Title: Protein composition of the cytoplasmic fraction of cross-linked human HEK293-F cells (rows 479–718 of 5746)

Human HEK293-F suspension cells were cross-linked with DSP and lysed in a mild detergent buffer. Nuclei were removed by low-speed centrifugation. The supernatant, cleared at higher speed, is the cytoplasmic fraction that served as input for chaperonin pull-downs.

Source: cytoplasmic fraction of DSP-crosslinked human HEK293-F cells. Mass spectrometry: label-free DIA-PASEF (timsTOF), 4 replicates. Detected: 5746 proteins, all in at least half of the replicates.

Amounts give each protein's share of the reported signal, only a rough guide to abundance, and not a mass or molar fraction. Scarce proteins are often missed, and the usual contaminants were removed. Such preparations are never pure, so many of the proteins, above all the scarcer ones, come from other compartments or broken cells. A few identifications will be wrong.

gene	accession	name	abundance (%)	usual_location
DDB1	Q16531	DNA damage-binding protein 1	0.037	cytoplasm and nucleus
ABCE1	P61221	ATP-binding cassette sub-family E member 1	0.037	cytoplasm and mitochondrion
SFPQ	A0A8Q3WMA7	Splicing factor proline and glutamine rich	0.037	
IPO7	O95373	Importin-7	0.037	cytoplasm and nucleus
PSMD7	P51665	26S proteasome non-ATPase regulatory subunit 7	0.037	
PRPSAP2	O60256	Phosphoribosyl pyrophosphate synthase-associated protein 2	0.036	
AFG2A	Q8NB90	ATPase family gene 2 protein homolog A	0.036	cytoplasm and mitochondrion
ALDH9A1	P49189	4-trimethylaminobutyraldehyde dehydrogenase	0.036	cytoplasm and cytosol
PREP	P48147	Prolyl endopeptidase	0.036	cytoplasm
FLNB	O75369	Filamin-B	0.036	cytoplasm and cell cortex
CLIC4	Q9Y696	Chloride intracellular channel protein 4	0.036	cytoplasm and cytoskeleton
PRPS2	P11908	Ribose-phosphate pyrophosphokinase 2	0.036	
PDCD6IP	Q8WUM4	Programmed cell death 6-interacting protein	0.036	cytoplasm and cytosol
MAT2B	Q9NZL9	Methionine adenosyltransferase 2 subunit beta	0.036	
PRMT5	O14744	Protein arginine N-methyltransferase 5	0.036	cytoplasm and nucleus
GNAI2	P04899	Guanine nucleotide-binding protein G(i) subunit alpha-2	0.036	cytoplasm and cytoskeleton
KHSRP	Q92945	Far upstream element-binding protein 2	0.036	nucleus and cytoplasm
USP5	P45974	Ubiquitin carboxyl-terminal hydrolase 5	0.035	cytoplasm and stress granule
GYG1	P46976	Glycogenin-1	0.035	cytoplasm and nucleus
MYL6	P60660	Myosin light polypeptide 6	0.035	
NAXE	Q8NCW5	NAD(P)H-hydrate epimerase	0.035	mitochondrion and secreted
SAE1	Q9UBE0	SUMO-activating enzyme subunit 1	0.035	nucleus
AASDHPPT	Q9NRN7	L-aminoadipate-semialdehyde dehydrogenase-phosphopantetheinyl transferase	0.035	cytoplasm and cytosol
SEPTIN9	Q9UHD8	Septin-9	0.035	cytoplasm and cytoskeleton
RCC1	P18754	Regulator of chromosome condensation	0.035	nucleus and chromosome
DPYSL2	A0A1C7CYX9	Dihydropyrimidinase-related protein 2	0.035	
HAT1	A0AAG2UVM1	Histone acetyltransferase type B catalytic subunit	0.035	
EPRS1	P07814	Bifunctional glutamate/proline--tRNA ligase	0.035	cytoplasm and cytosol
MT-CO2	P00403	Cytochrome c oxidase subunit 2	0.035	mitochondrion
KCTD12	Q96CX2	BTB/POZ domain-containing protein KCTD12	0.035	presynaptic cell membrane and postsynaptic cell membrane
PRKCSH	P14314	Glucosidase 2 subunit beta	0.035	endoplasmic reticulum
VPS35	Q96QK1	Vacuolar protein sorting-associated protein 35	0.034	cytoplasm and membrane
IDH1	O75874	Isocitrate dehydrogenase [NADP] cytoplasmic	0.034	cytoplasm and cytosol
ENO2	P09104	Gamma-enolase	0.034	cytoplasm and cell membrane
GNL1	P36915	Guanine nucleotide-binding protein-like 1	0.034	
PSAT1	Q9Y617	Phosphoserine aminotransferase	0.034	
ILF3	Q12906	Interleukin enhancer-binding factor 3	0.034	nucleus and nucleolus
KIF1A	A0A3B3IT28	plus-end-directed kinesin ATPase	0.034	
NSF	P46459	Vesicle-fusing ATPase	0.034	cytoplasm
NUDT5	Q9UKK9	ADP-sugar pyrophosphatase	0.034	nucleus
ADSS2	P30520	Adenylosuccinate synthetase isozyme 2	0.034	cytoplasm and mitochondrion
PSMD2	Q13200	26S proteasome non-ATPase regulatory subunit 2	0.034	
IDI1	Q13907	Isopentenyl-diphosphate Delta-isomerase 1	0.034	peroxisome
TRIP13	Q15645	Pachytene checkpoint protein 2 homolog	0.034	
LRRC47	Q8N1G4	Leucine-rich repeat-containing protein 47	0.034	
KARS1	Q15046	Lysine--tRNA ligase	0.034	cytoplasm and cytosol
EIF3D	O15371	Eukaryotic translation initiation factor 3 subunit D	0.033	cytoplasm
ADH5	P11766	Alcohol dehydrogenase class-3	0.033	cytoplasm
OTUB1	Q96FW1	Ubiquitin thioesterase OTUB1	0.033	cytoplasm
HSDL1	Q3SXM5	Inactive hydroxysteroid dehydrogenase-like protein 1	0.033	mitochondrion
GSR	P00390	Glutathione reductase, mitochondrial	0.033	mitochondrion and cytoplasm
TFG	Q92734	Protein TFG	0.033	endoplasmic reticulum
MARS1	P56192	Methionine--tRNA ligase, cytoplasmic	0.033	cytoplasm and cytosol
IRS4	A0A804CF45	Insulin receptor substrate 4	0.033	
TPT1	P13693	Translationally-controlled tumor protein	0.033	cytoplasm
DTD1	Q8TEA8	D-aminoacyl-tRNA deacylase 1	0.033	nucleus and cytoplasm
EIF5	P55010	Eukaryotic translation initiation factor 5	0.033	cytoplasm
YBX1	P67809	Y-box-binding protein 1	0.033	cytoplasm and nucleus
ANKFY1	Q9P2R3	Rabankyrin-5	0.033	cytoplasm and endosome membrane
MAP1B	P46821	Microtubule-associated protein 1B	0.033	cytoplasm and cytoskeleton
NANS	Q9NR45	N-acetylneuraminate-9-phosphate synthase	0.033	
UBE2V2	Q15819	Ubiquitin-conjugating enzyme E2 variant 2	0.033	
PSMD8	R4GMR5	26S proteasome non-ATPase regulatory subunit 8	0.033	
DPYSL3	Q14195	Dihydropyrimidinase-related protein 3	0.033	cytoplasm and cell projection
GLOD4	Q9HC38	Glyoxalase domain-containing protein 4	0.033	mitochondrion
YARS1	P54577	Tyrosine--tRNA ligase, cytoplasmic	0.033	cytoplasm and nucleus
NTPCR	Q9BSD7	Cancer-related nucleoside-triphosphatase	0.032	
PHB2	Q99623	Prohibitin-2	0.032	mitochondrion and cytoplasm
CPNE3	O75131	Copine-3	0.032	nucleus and cytoplasm
CFL2	Q9Y281	Cofilin-2	0.032	nucleus and cytoplasm
FXR1	A0A8V8TMQ1	RNA-binding protein FXR1	0.032	
FTL	P02792	Ferritin light chain	0.032	cytoplasmic vesicle and autophagosome
HSPH1	Q92598	Heat shock protein 105 kDa	0.032	cytoplasm
SEPTIN7	Q16181	Septin-7	0.032	cytoplasm and chromosome
DUT	H0YNW5	Deoxyuridine 5'-triphosphate nucleotidohydrolase	0.032	
AP2B1	P63010	AP-2 complex subunit beta	0.032	cell membrane and membrane
RANGAP1	P46060	Ran GTPase-activating protein 1	0.032	cytoplasm and nucleus
TXNDC17	Q9BRA2	Thioredoxin domain-containing protein 17	0.032	cytoplasm
CORO1C	Q9ULV4	Coronin-1C	0.032	cell membrane and cell projection
VBP1	P61758	Prefoldin subunit 3	0.032	cytoplasm and nucleus
IQGAP1	P46940	Ras GTPase-activating-like protein IQGAP1	0.032	cell membrane and nucleus
RPN2	P04844	Dolichyl-diphosphooligosaccharide--protein glycosyltransferase subunit 2	0.032	endoplasmic reticulum
PSMC2	P35998	26S proteasome regulatory subunit 7	0.032	cytoplasm
AK2	P54819	Adenylate kinase 2, mitochondrial	0.032	mitochondrion
PCMT1	P22061	Protein-L-isoaspartate(D-aspartate) O-methyltransferase	0.032	cytoplasm and cytosol
RPS27A	P62979	Ubiquitin-ribosomal protein eS31 fusion protein	0.032	cytoplasm and nucleus
BZW2	Q9Y6E2	eIF5-mimic protein 1	0.032	cytoplasm
CCDC124	Q96CT7	Coiled-coil domain-containing protein 124	0.032	cytoplasm and cytoskeleton
DPP3	Q9NY33	Dipeptidyl peptidase 3	0.032	cytoplasm and cytosol
EIF3G	O75821	Eukaryotic translation initiation factor 3 subunit G	0.031	cytoplasm and nucleus
RHOC	P08134	Rho-related GTP-binding protein RhoC	0.031	cell membrane and cleavage furrow
SLC25A3	Q00325	Solute carrier family 25 member 3	0.031	mitochondrion
RAD23B	P54727	UV excision repair protein RAD23 homolog B	0.031	nucleus and cytoplasm
EIF4A2	Q14240	Eukaryotic initiation factor 4A-II	0.031	
WBP2	Q969T9	WW domain-binding protein 2	0.031	cytoplasm and nucleus
GNB1	P62873	Guanine nucleotide-binding protein G(I)/G(S)/G(T) subunit beta-1	0.031	
SNRPG	P62308	Small nuclear ribonucleoprotein G	0.031	cytoplasm and cytosol
ATP2A2	P16615	Sarcoplasmic/endoplasmic reticulum calcium ATPase 2	0.031	endoplasmic reticulum and sarcoplasmic reticulum membrane
DHFR	P00374	Dihydrofolate reductase	0.031	mitochondrion and cytoplasm
PSMC6	P62333	26S proteasome regulatory subunit 10B	0.031	cytoplasm and nucleus
TTC1	Q99614	Tetratricopeptide repeat protein 1	0.031	
MAD2L1	Q13257	Mitotic spindle assembly checkpoint protein MAD2A	0.031	nucleus and chromosome
KIF5B	P33176	Kinesin-1 heavy chain	0.031	cytoplasm and cytoskeleton
SUCLG1	P53597	Succinate--CoA ligase [ADP/GDP-forming] subunit alpha, mitochondrial	0.03	mitochondrion
SRSF4	Q08170	Serine/arginine-rich splicing factor 4	0.03	nucleus
AARS1	P49588	Alanine--tRNA ligase, cytoplasmic	0.03	cytoplasm and nucleus
GPX1	P07203	Glutathione peroxidase 1	0.03	cytoplasm and mitochondrion
RPN1	P04843	Dolichyl-diphosphooligosaccharide--protein glycosyltransferase subunit 1	0.03	endoplasmic reticulum and melanosome
SKIC8	Q9GZS3	Superkiller complex protein 8	0.03	nucleus and cytoplasm
DHX30	Q7L2E3	ATP-dependent RNA helicase DHX30	0.03	cytoplasm and mitochondrion
ACTR1A	P61163	Alpha-centractin	0.03	cytoplasm and cytoskeleton
MYH10	P35580	Myosin-10	0.03	cell projection and lamellipodium
UBE2V1	Q13404	Ubiquitin-conjugating enzyme E2 variant 1	0.03	nucleus
HSD17B12	Q53GQ0	Very-long-chain 3-oxoacyl-CoA reductase	0.03	endoplasmic reticulum
TXNRD1	Q16881	Thioredoxin reductase 1, cytoplasmic	0.03	cytoplasm and nucleus
DEK	P35659	Protein DEK	0.029	nucleus
VARS1	P26640	Valine--tRNA ligase	0.029	
DDX6	P26196	Probable ATP-dependent RNA helicase DDX6	0.029	cytoplasm and p-body
DENND4A	Q7Z401	C-myc promoter-binding protein	0.029	nucleus
DRG1	Q9Y295	Developmentally-regulated GTP-binding protein 1	0.029	nucleus and cytoplasm
PCK2	Q16822	Phosphoenolpyruvate carboxykinase [GTP], mitochondrial	0.029	mitochondrion
ACOT13	Q9NPJ3	Acyl-coenzyme A thioesterase 13	0.029	cytoplasm and cytosol
ORC5	O43913	Origin recognition complex subunit 5	0.029	nucleus and chromosome
HMGB3	O15347	High mobility group protein B3	0.029	nucleus and chromosome
OXR1	Q8N573	Oxidation resistance protein 1	0.029	mitochondrion
FKBP10	Q96AY3	Peptidyl-prolyl cis-trans isomerase FKBP10	0.029	endoplasmic reticulum
GLUL	P15104	Glutamine synthetase	0.028	cytoplasm and cytosol
RPA2	P15927	Replication protein A 32 kDa subunit	0.028	nucleus and pml body
PGM1	P36871	Phosphoglucomutase-1	0.028	cytoplasm
DLD	P09622	Dihydrolipoyl dehydrogenase, mitochondrial	0.028	mitochondrion and nucleus
ILKAP	Q9H0C8	Integrin-linked kinase-associated serine/threonine phosphatase 2C	0.028	cytoplasm
TPD52L2	O43399	Tumor protein D54	0.028	
C8orf33	Q9H7E9	UPF0488 protein C8orf33	0.028	
EIF2B1	Q14232	Translation initiation factor eIF2B subunit alpha	0.028	cytoplasm and cytosol
NMT1	P30419	Glycylpeptide N-tetradecanoyltransferase 1	0.028	cytoplasm and cytosol
CALU	O43852	Calumenin	0.028	endoplasmic reticulum and Golgi
SRP72	O76094	Signal recognition particle subunit SRP72	0.028	cytoplasm and endoplasmic reticulum
MYG1	Q9HB07	MYG1 exonuclease	0.028	nucleus and nucleoplasm
CNN3	Q15417	Calponin-3	0.028	
SRI	C9J0K6	Sorcin	0.028	
PFAS	O15067	Phosphoribosylformylglycinamidine synthase	0.028	cytoplasm
SHMT1	P34896	Serine hydroxymethyltransferase, cytosolic	0.028	cytoplasm
BUB3	O43684	Mitotic checkpoint protein BUB3	0.028	nucleus and chromosome
PPM1G	O15355	Protein phosphatase 1G	0.028	cytoplasm and membrane
HSD17B10	Q99714	3-hydroxyacyl-CoA dehydrogenase type-2	0.028	mitochondrion
RRM1	P23921	Ribonucleoside-diphosphate reductase large subunit	0.028	cytoplasm
ATXN10	Q9UBB4	Ataxin-10	0.028	cytoplasm and perinuclear region
EIF3J	O75822	Eukaryotic translation initiation factor 3 subunit J	0.027	cytoplasm
SNX5	Q9Y5X3	Sorting nexin-5	0.027	endosome and early endosome
WDR77	Q9BQA1	Methylosome protein WDR77	0.027	nucleus and cytoplasm
PSMD12	O00232	26S proteasome non-ATPase regulatory subunit 12	0.027	
MANF	P55145	Mesencephalic astrocyte-derived neurotrophic factor	0.027	secreted and endoplasmic reticulum
MARCKSL1	P49006	MARCKS-related protein	0.027	cytoplasm and cytoskeleton
TRIM25	Q14258	E3 ubiquitin/ISG15 ligase TRIM25	0.027	cytoplasm and stress granule
COPA	P53621	Coatomer subunit alpha	0.027	cytoplasm and Golgi
AIP	O00170	AH receptor-interacting protein	0.027	cytoplasm
HUWE1	Q7Z6Z7	E3 ubiquitin-protein ligase HUWE1	0.027	cytoplasm and nucleus
SEPTIN11	Q9NVA2	Septin-11	0.027	cytoplasm and cytoskeleton
SRSF3	P84103	Serine/arginine-rich splicing factor 3	0.027	nucleus and cytoplasm
GOT1	P17174	Aspartate aminotransferase, cytoplasmic	0.027	cytoplasm
ECI1	P42126	Enoyl-CoA delta isomerase 1, mitochondrial	0.027	mitochondrion
RPS15	P62841	Small ribosomal subunit protein uS19	0.027	cytoplasm
SEC13	P55735	Protein SEC13 homolog	0.027	cytoplasmic vesicle and copii-coated vesicle membrane
DDAH1	O94760	N(G),N(G)-dimethylarginine dimethylaminohydrolase 1	0.027	
CARHSP1	Q9Y2V2	Calcium-regulated heat-stable protein 1	0.026	cytoplasm and p-body
API5	Q9BZZ5	Apoptosis inhibitor 5	0.026	nucleus and cytoplasm
QARS1	P47897	Glutamine--tRNA ligase	0.026	cytoplasm and cytosol
ITPA	Q9BY32	Inosine triphosphate pyrophosphatase	0.026	cytoplasm
PIN4	Q9Y237	Peptidyl-prolyl cis-trans isomerase NIMA-interacting 4	0.026	nucleus and nucleolus
FABP5	Q01469	Fatty acid-binding protein 5	0.026	cytoplasm and nucleus
UBAP2L	Q14157	Ubiquitin-associated protein 2-like	0.026	nucleus and chromosome
DBNL	Q9UJU6	Drebrin-like protein	0.026	cytoplasm and cytoskeleton
XPO1	O14980	Exportin-1	0.026	cytoplasm and nucleus
DNAJA1	P31689	DnaJ homolog subfamily A member 1	0.026	membrane and cytoplasm
UROD	P06132	Uroporphyrinogen decarboxylase	0.026	cytoplasm and cytosol
GDI1	P31150	Rab GDP dissociation inhibitor alpha	0.026	cytoplasm and Golgi
CNPY2	Q9Y2B0	Protein canopy homolog 2	0.026	endoplasmic reticulum
ANXA7	P20073	Annexin A7	0.026	
ARF4	P18085	ADP-ribosylation factor 4	0.026	Golgi and membrane
LRPPRC	P42704	Leucine-rich PPR motif-containing protein, mitochondrial	0.026	mitochondrion and nucleus
PLD3	Q8IV08	5'-3' exonuclease PLD3	0.026	endoplasmic reticulum and lysosome
PFDN2	Q9UHV9	Prefoldin subunit 2	0.026	nucleus and cytoplasm
HADH	Q16836	Hydroxyacyl-coenzyme A dehydrogenase, mitochondrial	0.025	mitochondrion
TMEM109	Q9BVC6	Voltage-gated monoatomic cation channel TMEM109	0.025	nucleus and endoplasmic reticulum
RAP1GDS1	P52306	Rap1 GTPase-GDP dissociation stimulator 1	0.025	cytoplasm and cytosol
GSPT1	P15170	Eukaryotic peptide chain release factor GTP-binding subunit ERF3A	0.025	
DHX15	O43143	ATP-dependent RNA helicase DHX15	0.025	nucleus and nucleolus
TMA7	Q9Y2S6	Translation machinery-associated protein 7	0.025	
IMPDH1	P20839	Inosine-5'-monophosphate dehydrogenase 1	0.025	cytoplasm and nucleus
RCC2	Q9P258	Protein RCC2	0.025	nucleus and nucleolus
ELAVL1	Q15717	ELAV-like protein 1	0.025	cytoplasm and nucleus
DRG2	P55039	Developmentally-regulated GTP-binding protein 2	0.025	nucleus and cytoplasm
SUGT1	Q9Y2Z0	Protein SGT1 homolog	0.025	cytoplasm and nucleus
DNAJC7	Q99615	DnaJ homolog subfamily C member 7	0.025	cytoplasm and nucleus
BAG6	P46379	Large proline-rich protein BAG6	0.025	cytoplasm and cytosol
RPL37	P61927	Large ribosomal subunit protein eL37	0.025	cytoplasm
PHB1	P35232	Prohibitin 1	0.025	mitochondrion and nucleus
AMOT	Q4VCS5	Angiomotin	0.025	cell junction and tight junction
NONO	Q15233	Non-POU domain-containing octamer-binding protein	0.025	nucleus and nucleolus
ARCN1	P48444	Coatomer subunit delta	0.025	cytoplasm and Golgi
NIPSNAP1	Q9BPW8	Protein NipSnap homolog 1	0.025	mitochondrion
COPB1	P53618	Coatomer subunit beta	0.025	cytoplasm and Golgi
APMAP	Q9HDC9	Adipocyte plasma membrane-associated protein	0.025	membrane
ACO1	P21399	Cytoplasmic aconitate hydratase	0.025	cytoplasm and cytosol
LSM2	Q9Y333	U6 snRNA-associated Sm-like protein LSm2	0.025	nucleus
ALDH3A2	P51648	Aldehyde dehydrogenase family 3 member A2	0.025	microsome membrane and endoplasmic reticulum
GCN1	Q92616	Stalled ribosome sensor GCN1	0.025	cytoplasm
TMPO	P42166	Lamina-associated polypeptide 2, isoform alpha	0.024	nucleus and chromosome
KRT18	P05783	Keratin, type I cytoskeletal 18	0.024	nucleus and cytoplasm
ISOC1	Q96CN7	Isochorismatase domain-containing protein 1	0.024	
HYOU1	Q9Y4L1	Hypoxia up-regulated protein 1	0.024	endoplasmic reticulum
TTLL12	Q14166	Tubulin--tyrosine ligase-like protein 12	0.024	cytoplasm and midbody
APEH	P13798	Acylamino-acid-releasing enzyme	0.024	cytoplasm
SRP68	Q9UHB9	Signal recognition particle subunit SRP68	0.024	cytoplasm and nucleus
VPS4B	O75351	Vacuolar protein sorting-associated protein 4B	0.024	late endosome membrane
PAIP1	Q9H074	Polyadenylate-binding protein-interacting protein 1	0.024	cytoplasm
DCTN2	Q13561	Dynactin subunit 2	0.024	cytoplasm and cytoskeleton
ASNS	P08243	Asparagine synthetase [glutamine-hydrolyzing]	0.024	
FKBP5	Q13451	Peptidyl-prolyl cis-trans isomerase FKBP5	0.024	cytoplasm and nucleus
RPA1	P27694	Replication protein A 70 kDa DNA-binding subunit	0.024	nucleus and pml body
NAA50	E7EQ69	N-alpha-acetyltransferase 50	0.024	
CYB5R3	P00387	NADH-cytochrome b5 reductase 3	0.024	endoplasmic reticulum and mitochondrion
U2AF1	Q01081	Splicing factor U2AF 35 kDa subunit	0.024	nucleus
GFPT1	Q06210	Glutamine--fructose-6-phosphate aminotransferase [isomerizing] 1	0.024	
UPF1	Q92900	Regulator of nonsense transcripts 1	0.024	cytoplasm and p-body
EIF5B	O60841	Eukaryotic translation initiation factor 5B	0.024	cytoplasm
ACTR3	P61158	Actin-related protein 3	0.024	cytoplasm and cytoskeleton
CYRIB	Q9NUQ9	CYFIP-related Rac1 interactor B	0.024	membrane and mitochondrion
IPO4	Q8TEX9	Importin-4	0.024	cytoplasm and nucleus
CD63	P08962	CD63 antigen	0.024	cell membrane and lysosome
NHERF1	O14745	Na(+)/H(+) exchange regulatory cofactor NHE-RF1	0.024	cytoplasm and apical cell membrane
TMEM33	P57088	Transmembrane protein 33	0.024	endoplasmic reticulum and melanosome
MAP2K2	P36507	Dual specificity mitogen-activated protein kinase kinase 2	0.023	cytoplasm and membrane
FTH1	P02794	Ferritin heavy chain	0.023	cytoplasm and lysosome
RAP1A	P62834	Ras-related protein Rap-1A	0.023	cell membrane and cytoplasm
GET3	O43681	ATPase GET3	0.023	cytoplasm and endoplasmic reticulum
MAPK3	P27361	Mitogen-activated protein kinase 3	0.023	cytoplasm and nucleus
RPA3	P35244	Replication protein A 14 kDa subunit	0.023	nucleus
CAPNS1	P04632	Calpain small subunit 1	0.023	cytoplasm and cell membrane
SCP2	P22307	Sterol carrier protein 2	0.023	peroxisome and cytoplasm